== Trypanosoma cruzi Tc00.1047053510105.230, Glyceraldehyde-3-phosphate dehydrogenase ==

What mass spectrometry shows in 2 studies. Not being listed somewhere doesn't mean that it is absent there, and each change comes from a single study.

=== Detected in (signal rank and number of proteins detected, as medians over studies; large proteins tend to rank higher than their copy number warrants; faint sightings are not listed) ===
  trypomastigotes; rank 420 of 3400 (1 study)
  amastigotes; rank 500 of 4700 (1 study)
  cultured cells; rank 360 of 1900 (1 study)
  epimastigotes; rank 1200 of 7500 (1 study)
  cultured cells; rank 870 of 1900 (1 study)